## Drosophila melanogaster Dmel\CG1416 – LD43819p

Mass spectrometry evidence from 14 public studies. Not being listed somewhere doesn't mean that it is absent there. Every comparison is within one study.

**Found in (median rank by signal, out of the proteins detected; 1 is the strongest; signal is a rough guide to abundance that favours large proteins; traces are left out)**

* testis — rank 480 of 5700 (1 study)
* S2 cells (Drosophila melanogaster with Cricket paralysis virus) — rank 300 of 1400 (1 study)
* S2 cells — rank 340 of 1400 (1 study)
* embryo — rank 540 of 1600 (1 study)
* larva — rank 1100 of 5100 (2 studies, 600 to 1500)
* prepupa — rank 1300 of 6900 (1 study)
* head — rank 1500 of 5300 (3 studies, 1500 to 2000)
* whole body — rank 1400 of 4300 (2 studies, 1200 to 1500)

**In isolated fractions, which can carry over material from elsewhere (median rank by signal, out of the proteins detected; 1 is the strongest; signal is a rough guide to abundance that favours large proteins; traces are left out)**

* L2-4 cells, cytoplasm — rank 200 of 3300 (1 study)
* L2-4 cells, membranes — rank 290 of 3900 (1 study)
* L2-4 cells, soluble nuclear extract — rank 390 of 3800 (1 study)
* L2-4 cells, chromatin — rank 460 of 3400 (1 study)

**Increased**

* P. entomophila infection (16 h) vs uninfected — dissected guts of adult female Drosophila melanogaster — 1.9-fold (n=5)
* salm knockdown vs wild type — indirect flight muscles of adult Drosophila melanogaster — 1.6-fold (n=2)

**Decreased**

* POLγ exonuclease-deficient mtDNA mutator vs tamas wild-type control — fat body of third instar Drosophila melanogaster larvae — 1.5-fold (n=4)

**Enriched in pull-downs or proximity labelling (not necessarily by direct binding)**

* Sickie co-immunoprecipitation vs mCherry control — co-immunoprecipitates from Drosophila melanogaster tissue — quantified only in Sickie pull-down (n=3)
* Cmb:GFP with GFP nanobody-TurboID vs flies without Cmb:GFP — streptavidin pull-downs from testes lysates of Drosophila expressing GFP nanobody-TurboID — 2.2-fold (n=3)

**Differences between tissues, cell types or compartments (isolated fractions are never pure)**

* jump muscle vs flight muscle — Drosophila melanogaster — 1.5-fold higher (n=2)